**Homo sapiens STX2 (Syntaxin-2)**

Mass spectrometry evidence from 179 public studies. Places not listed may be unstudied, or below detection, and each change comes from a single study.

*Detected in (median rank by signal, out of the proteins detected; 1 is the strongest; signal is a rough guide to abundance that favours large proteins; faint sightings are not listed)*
parietal cortex: #420 of 3700 (1 study)
stem cell-derived islets: #1500 of 4700 (1 study)
brain: #1600 of 4300 (2 studies, 210 to 3000)
blood: #1600 of 3400 (1 study)
iPSC-derived neurons: #2300 of 6900 (3 studies, 550 to 4800)
bile duct: #1900 of 4600 (1 study)
LX-2 cells: #2500 of 7300 (2 studies, 2000 to 3000)
foreskin fibroblasts: #2500 of 7200 (1 study)
pericytes (Homo sapiens with Severe acute respiratory syndrome coronavirus 2): #2500 of 6500 (1 study)
pericytes (Homo sapiens with Human immunodeficiency virus 1 with Severe acute respiratory syndrome coronavirus 2): #2600 of 6500 (1 study)
tumor pericytes: #2400 of 5600 (1 study)
subcutaneous adipose tissue: #2000 of 3900 (1 study)
ARPE-19 cells: #3000 of 8300 (1 study)
pericytes: #2800 of 6500 (1 study)
skin: #2000 of 3000 (1 study)
iPSC-derived neural cells: #3400 of 8300 (1 study)
sperm: #2600 of 5000 (4 studies, 1500 to 3600)
synovial fibroblasts: #2900 of 6000 (1 study)
skin fibroblasts: #2800 of 5700 (3 studies, 2300 to 4100)
brainstem: #2400 of 4000 (1 study)
A549 cells (Homo sapiens with Influenza A virus): #3600 of 8800 (2 studies)
iPSC-derived cardioids: #2600 of 4600 (1 study)
synovial membrane: #3200 of 7000 (1 study)
meibomian gland carcinoma cells: #2400 of 3800 (1 study)
temporal artery: #2500 of 4200 (1 study)
coronary artery smooth muscle cells: #2500 of 4000 (1 study)
bronchoalveolar lavage fluid: #2700 of 4600 (1 study)
mesenchymal stem cells: #3100 of 6300 (1 study)
pancreatic tumor: #3500 of 7600 (1 study)
olfactory bulb: #2300 of 3300 (1 study)
proximal tubular epithelial cells: #3300 of 6400 (1 study)
dermal fibroblasts: #3100 of 5800 (4 studies, 2500 to 3500)
midbrain organoids: #3300 of 6300 (1 study)
skin-derived mast cells: #2600 of 4100 (1 study)
valve interstitial cells: #3600 of 7600 (1 study)
osteoblasts: #3500 of 7100 (1 study)
bone marrow mesenchymal stem cells: #3600 of 7100 (1 study)
occipital artery: #2800 of 4200 (1 study)
kidney tubular epithelial cells: #4200 of 9200 (1 study)
telencephalic organoids: #3400 of 5900 (1 study)
HEK293T cells (Homo sapiens with Severe acute respiratory syndrome coronavirus 2): #3200 of 5200 (1 study)
Ewing sarcoma cells: #3800 of 7300 (1 study)
bone marrow mesenchymal stromal cells: #3400 of 5800 (1 study)
OVCAR-8 cells: #3600 of 6300 (2 studies, 3000 to 4100)
LM2 cells: #3800 of 7100 (1 study)
MRC-5 cells (Homo sapiens with Simian adenovirus Y25 with Severe acute respiratory syndrome coronavirus 2): #3500 of 5900 (1 study)
fibroblasts (Homo sapiens with Human betaherpesvirus 5): #3800 of 6900 (1 study)
aortic smooth muscle cells: #3300 of 5300 (1 study)
thoracic aorta: #3800 of 6800 (1 study)
MRC-5 cells: #3500 of 5900 (1 study)
SaOS-2 cells: #3900 of 7000 (1 study)
A673 cells: #3700 of 6300 (1 study)
embryoid bodies: #3900 of 7200 (1 study)
hTERT RPE-1 cells: #4200 of 7800 (2 studies, 3500 to 4800)
KM12L4a cells: #3600 of 5600 (1 study)
kidney: #3800 of 6400 (1 study)
induced neurons: #4200 of 7800 (2 studies, 3900 to 4600)
1321N1 cells: #5000 of 11000 (1 study)
fibroblasts: #4100 of 7300 (3 studies, 3600 to 4900)
fibroblasts (Homo sapiens with Murine respirovirus): #4200 of 7300 (1 study)
1BR3-hTERT cells: #4200 of 7400 (1 study)
HAP1 cells: #4200 of 7200 (3 studies, 2500 to 5200)
A549-ACE2 cells (Homo sapiens with Severe acute respiratory syndrome coronavirus 2): #4000 of 6300 (1 study)
gingival fibroblasts (Homo sapiens with Human alphaherpesvirus 1): #3600 of 5200 (1 study)
HFFF2 cells: #4200 of 6700 (1 study)
iPSC-derived astrocytes: #4000 of 6000 (2 studies, 3200 to 4700)
A549-ACE2 cells: #4100 of 6300 (1 study)
liver endothelial cells: #4700 of 8400 (1 study)
Flp-In T-REx 293 cells: #4700 of 8300 (1 study)
HEK293T cells: #4400 of 7200 (6 studies, 3000 to 6800)
iPSC-derived cardiomyocytes: #4800 of 8800 (2 studies, 2700 to 7000)
renal proximal tubular epithelial cells (Homo sapiens with BK polyomavirus): #4100 of 6400 (1 study)
OCI-Ly1 cells: #4600 of 7900 (1 study)
A549-hACE2 cells (Homo sapiens with Severe acute respiratory syndrome coronavirus 2): #4300 of 6700 (1 study)
hepatic stellate cells: #4200 of 6400 (1 study)
Mast97 cells: #4900 of 8700 (1 study)
renal proximal tubular epithelial cells: #4200 of 6400 (1 study)
cerebral organoids: #4500 of 7300 (2 studies, 3900 to 5000)
osteosarcoma cells: #4400 of 7100 (1 study)
lentoid bodies: #4900 of 8700 (1 study)
dermal microvascular endothelial cells: #4300 of 6500 (1 study)
cardiac endothelial cells: #4900 of 8400 (1 study)
iPSC-derived retinal pigment epithelium: #4600 of 7600 (1 study)
MAST109 cells: #5000 of 8700 (1 study)
SW620 cells: #4600 of 7200 (1 study)
cervical squamous cell carcinoma cells: #4300 of 6300 (1 study)
blood outgrowth endothelial cells: #4900 of 8300 (1 study)
GAMG cells: #4600 of 7400 (1 study)
MEL202 R625G-DEG cells: #4800 of 7900 (1 study)
BLM cells: #4800 of 7700 (1 study)
KCNR cells: #5100 of 8700 (1 study)
induced pluripotent stem cells: #4800 of 7700 (2 studies, 4000 to 5600)
giant cell tumor of bone cells: #4600 of 7000 (1 study)
lung endothelial cells: #5100 of 8500 (1 study)
TIG-3 cells: #4500 of 6700 (1 study)
A549-hACE2 cells: #4500 of 6700 (1 study)
MDA-MB-231 cells: #5400 of 9300 (3 studies, 1000 to 6000)
DAOY cells: #4700 of 7000 (1 study)
GSC456 glioblastoma stem cells: #4700 of 7000 (1 study)
A549 cells: #5000 of 8000 (5 studies, 3400 to 5200)
kidney endothelial cells: #5100 of 8500 (1 study)
aortic endothelial cells: #5200 of 8600 (1 study)
KM12SM cells: #4600 of 6700 (1 study)
T-REx-293 cells: #5400 of 8900 (1 study)
white matter: #4700 of 6900 (1 study)
SH-SY5Y cells: #5300 of 8700 (5 studies, 3600 to 6200)
prefrontal cortex: #5300 of 8500 (1 study)
HUVEC: #5300 of 8500 (1 study)
SK-MEL-147 cells: #5200 of 8000 (1 study)
U-87 MG cells: #5100 of 7900 (2 studies, 4600 to 5700)
endothelial colony forming cells: #5300 of 8300 (1 study)
Merkel cell carcinoma xenograft tumor (Homo sapiens with Mus musculus): #6000 of 11000 (1 study)
NCI-H1975 cells: #5200 of 7900 (1 study)
SW480 cells: #5500 of 8500 (1 study)
D283 Med cells: #5800 of 9600 (1 study)
BT-549 cells: #5200 of 7500 (1 study)
embryonic stem cells: #5600 of 8900 (1 study)
A-498 cells: #5200 of 7400 (1 study)
Huh7 cells: #6000 of 9800 (3 studies, 4300 to 7600)
HEK293 cells: #5500 of 8200 (5 studies, 3200 to 6300)
SK-MEL-28 cells: #6400 of 11000 (1 study)
A375 cells: #5800 of 9000 (1 study)
LPS141 cells: #5600 of 8200 (1 study)
HCT116 cells: #5700 of 8400 (4 studies, 3300 to 6700)
brain endothelial cells: #5700 of 8500 (1 study)
HEK293 Flp-In cells: #5800 of 8400 (1 study)
glioblastoma cells: #5900 of 8700 (2 studies, 4800 to 6900)
prostate cancer cells: #6400 of 9600 (1 study)
LS180 cells: #7200 of 11000 (1 study)

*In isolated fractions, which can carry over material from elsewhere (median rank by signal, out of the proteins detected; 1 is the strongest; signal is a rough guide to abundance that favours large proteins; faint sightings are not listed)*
glioblastoma cells, mitochondria-associated membranes: #390 of 7500 (1 study)
NB-EBC1 cells, plasma membrane: #370 of 5000 (1 study)
Ewing sarcoma xenograft tumors, plasma membrane (Homo sapiens with Mus musculus): #340 of 1800 (1 study)
neuroblastoma xenograft, plasma membrane: #620 of 4300 (1 study)
SH-SY5Y cells, plasma membrane: #690 of 4600 (1 study)
NBL-S cells, plasma membrane: #720 of 4800 (1 study)
IMR-5 cells, plasma membrane: #800 of 4500 (1 study)
SK-N-AS cells, plasma membrane: #860 of 4400 (1 study)
Kelly cells, plasma membrane: #770 of 3400 (1 study)
iPSC-derived astrocytes, extracellular vesicles: #700 of 2700 (1 study)
HEK293T cells, extracellular vesicles: #880 of 4200 (1 study)
NGP cells, plasma membrane: #1000 of 5500 (1 study)
brain white matter, myelin: #1000 of 4600 (1 study)
amniotic fluid, extracellular vesicles: #1000 of 3400 (1 study)
NLF cells, plasma membrane: #1300 of 4300 (1 study)
SK-N-BE(2)-C cells, plasma membrane: #1400 of 4900 (1 study)

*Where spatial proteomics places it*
plasma membrane: U2OS cells, Flp-In 293 cells, fibroblasts, U251 cells, liver, HEK293 cells, SGBS adipocytes, SGBS preadipocytes, iNeurons, A549 cells

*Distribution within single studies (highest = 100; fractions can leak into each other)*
pleura cancer cell lines 100, biliary tract cancer cell lines 46, bone cancer cell lines 43, kidney cancer cell lines 28, down to esophagus cancer cell lines 13
BT-549 cells 100, MCF7 cells 46, HCC1569 cells 39, HCC1187 cells 39, down to SK-BR-3 cells 23
HCC1143 cells 100, CAL-51 cells 94, MDA-MB-157 cells 87, HCC1419 cells 50, down to BT-20 cells 39
BT-549 cells 100, SUM185PE cells 54, MDA-MB-231 cells 54, HCC1937 cells 47, down to MDA-MB-468 cells 35
foreskin fibroblasts 100, embryoid bodies 45, induced pluripotent stem cells 42
foreskin fibroblasts 100, embryoid bodies 52, embryonic stem cells 42
fractions of MDA-MB-231 cells: large extracellular vesicles 100, small extracellular vesicles 52, motile vesicles 39, blebbisomes 26

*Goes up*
14 days of differentiation (PBS) vs undifferentiated [human neural stem cells differentiated in culture for 14 days vs human neural stem cells in culture]: 1.7-fold (n=3)
30 days of differentiation vs undifferentiated stem cells [human neocortex-derived neuroepithelial stem cell cultures]: 13-fold (n=3)
60 days of differentiation vs undifferentiated stem cells [human neocortex-derived neuroepithelial stem cell cultures]: 15-fold (n=3)
90 days of differentiation vs undifferentiated stem cells [human neocortex-derived neuroepithelial stem cell cultures]: 11-fold (n=3)
120 days of differentiation vs undifferentiated stem cells [human neocortex-derived neuroepithelial stem cell cultures]: 2.1-fold (n=2)
embryoid body differentiation vs undifferentiated stem cells [embryoid bodies differentiated from human H9 embryonic stem cells vs human H9 embryonic stem cells]: 1.4-fold (n=3)
polychromatophilic stage vs late basophilic stage [FACS-sorted erythroid cells from in vitro differentiation of human CD34+ hematopoietic stem and progenitor cells]: 1.8-fold (n=4)
orthochromatic stage vs polychromatophilic stage [FACS-sorted erythroid cells from in vitro differentiation of human CD34+ hematopoietic stem and progenitor cells]: 1.8-fold (n=4)
gefitinib-resistant HCC827/GR vs parental HCC827 [human HCC827 lung adenocarcinoma cells]: 5.4-fold (n=3)
narciclasine (24 h) vs DMSO [human HMC3 microglial cells]: 1.5-fold (n=3)
Torin2 (24 h) vs DMSO [human HMC3 microglial cells]: 1.6-fold (n=3)
day 2 vs day 0 of neuronal differentiation [H9 human embryonic stem cells differentiating into induced neurons by NGN2 induction]: 1.9-fold (n=2)
day 4 vs day 0 of neuronal differentiation [H9 human embryonic stem cells differentiating into induced neurons by NGN2 induction]: 2.4-fold (n=2)
day 6 vs day 0 of neuronal differentiation [H9 human embryonic stem cells differentiating into induced neurons by NGN2 induction]: 3.5-fold (n=2)
day 8 vs day 0 of neuronal differentiation [H9 human embryonic stem cells differentiating into induced neurons by NGN2 induction]: 3.3-fold (n=2); this study has 2 more such comparisons
day 7 of neuronal induction vs undifferentiated iPSCs [human iPSC-derived cells carrying doxycycline-inducible NGN2, cultured feeder-free]: 2-fold (n=3)
day 14 of neuronal induction vs undifferentiated iPSCs [human iPSC-derived cells carrying doxycycline-inducible NGN2, cultured feeder-free]: 2.4-fold (n=3)
day 3 of neuronal differentiation vs undifferentiated iPSCs [human KOLF2.1J iPSCs differentiated into neurons in culture]: 2.8-fold (n=5)
day 7 of neuronal differentiation vs undifferentiated iPSCs [human KOLF2.1J iPSCs differentiated into neurons in culture]: 7.6-fold (n=5)
day 10 of neuronal differentiation vs undifferentiated iPSCs [human KOLF2.1J iPSCs differentiated into neurons in culture]: 6.6-fold (n=5)
day 14 of neuronal differentiation vs undifferentiated iPSCs [human KOLF2.1J iPSCs differentiated into neurons in culture]: 6.8-fold (n=5); this study has 2 more such comparisons
day 5 vs day 0 of doxycycline-induced NGN3 differentiation [human NGN3-inducible iPSC-derived neurons (NGN3m line) differentiated in culture]: quantified only in Day 5 (n=3)
day 5 vs day 3 of doxycycline-induced NGN3 differentiation [human NGN3-inducible iPSC-derived neurons (NGN3m line) differentiated in culture]: 2.2-fold (n=3)
LNCaP prostate cancer cells vs benign RWPE-1 cells, both in MEM [human LNCaP prostate cancer cells vs human RWPE-1 benign prostate epithelial cells]: quantified only in LNCaP (n=3)
day 15 of differentiation vs day 0, wild type [human LUHMES cells differentiated towards neurons in culture]: quantified only in WT day 15 (n=3)
palbociclib (7 days) vs DMSO, in serum-containing medium [human MDA-MB-231 breast cancer cells]: 1.4-fold (n=2)
PC3 prostate cancer cells vs benign RWPE-1 cells, both in MEM [human PC3 prostate cancer cells vs human RWPE-1 benign prostate epithelial cells]: quantified only in PC3 (n=3)
differentiated vs undifferentiated, wild type [human SH-SY5Y neuroblastoma cells]: 1.5-fold (n=3)
retinoic acid in 10% FBS for 6 days vs undifferentiated [human SH-SY5Y neuroblastoma cells]: 2-fold (n=3)
retinoic acid in 3% FBS for 6 days vs undifferentiated [human SH-SY5Y neuroblastoma cells]: 2.1-fold (n=3)
aging vs control [human WI-38 fibroblast cells]: 1.8-fold

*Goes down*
iPSC 201B7 vs parental dermal fibroblasts [human induced pluripotent stem cells 201B7 vs human dermal fibroblasts HDF1388 in culture]: 4.1-fold (n=3)
formalin-fixed paraffin-embedded vs fresh frozen preservation [WHO grade I meningioma tumour tissue from patients]: 2.3-fold (n=8)
IGF1 supplementation vs none, day 3 of differentiation [primary human myotubes differentiated in culture from skeletal muscle myoblasts in serum-free medium]: 1.8-fold (n=4)
IGF1 supplementation vs none, day 8 of differentiation [primary human myotubes differentiated in culture from skeletal muscle myoblasts in serum-free medium]: 1.8-fold (n=4)
IGF1 supplementation vs none, day 10 of differentiation [primary human myotubes differentiated in culture from skeletal muscle myoblasts in serum-free medium]: 2-fold (n=4)
day 10 vs day 1 of differentiation, with IGF1 [primary human myotubes differentiated in culture from skeletal muscle myoblasts in serum-free medium]: 1.7-fold (n=4)
palbociclib alone (enlarged) vs palbociclib plus Torin1 for 6 days [human RPE1 cells arrested in G1 with palbociclib]: 1.5-fold (n=3)
rosiglitazone vs DMSO (8 days) [in vitro differentiated human SGBS adipocytes]: 1.6-fold (n=3)
10 µM TBBPS vs DMSO (8 days) [in vitro differentiated human SGBS adipocytes]: 1.6-fold (n=4)
10 µM TCBPS vs DMSO (8 days) [in vitro differentiated human SGBS adipocytes]: 1.6-fold (n=4)

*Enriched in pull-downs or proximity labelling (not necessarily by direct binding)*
TurboID-CFTR WT pull-down vs non-transfected cells [streptavidin pull-downs of biotinylated proteins from human HEK293 cells]: quantified only in TurboID-CFTR WT (n=4)

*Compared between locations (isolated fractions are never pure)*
density fraction 7 (mitochondria-enriched EVs) vs fraction 4 (endo-lysosomal-enriched EVs) [extracellular vesicles isolated by density gradient from postmortem brain tissue of individuals with Alzheimer's disease]: 1.6-fold lower (n=8)
membrane/organelle fraction vs cytosol, resting cells [Homo sapiens CD4+ T cells]: 2.2-fold higher (n=3)
isolated cerebral vessels vs bulk cortical tissue [cortical brain tissue of healthy adult humans]: 4.2-fold higher (n=4)
fibroblasts vs iPSCs [Homo sapiens]: 2.3-fold higher (n=3)
foreskin fibroblasts vs HS980 embryonic stem cells [Homo sapiens]: 2.3-fold higher (n=3)
30,000 g pellet vs 10,000 g pellet [extracellular vesicles from conditioned medium of human Jurkat cells]: 1.9-fold higher (n=3)
100,000 g pellet vs 10,000 g pellet [extracellular vesicles from conditioned medium of human Jurkat cells]: 2.7-fold higher (n=3)